# Trypanosoma cruzi Importin N-terminal domain-containing protein (C4B63_24g190)

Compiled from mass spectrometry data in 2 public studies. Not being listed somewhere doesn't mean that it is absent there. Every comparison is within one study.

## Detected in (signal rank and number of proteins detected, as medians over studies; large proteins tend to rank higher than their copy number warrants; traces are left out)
cultured cells (Trypanosoma cruzi with Rattus norvegicus)  no. 950 of 3100 (1 study)
cultured cells  no. 1300 of 3200 (1 study)
trypomastigotes  no. 1300 of 2300 (1 study)

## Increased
Trypanosoma cruzi Sylvio X10 metacyclic trypomastigotes purified from culture vs Trypanosoma cruzi Sylvio X10 epimastigotes from axenic culture | metacyclic trypomastigotes vs epimastigotes | 1.5× (n=4)
Trypanosoma cruzi Sylvio X10 amastigotes purified from infected H9-C2 cardiomyocyte cultures vs Trypanosoma cruzi Sylvio X10 epimastigotes from axenic culture | amastigotes vs epimastigotes | 1.6× (n=4)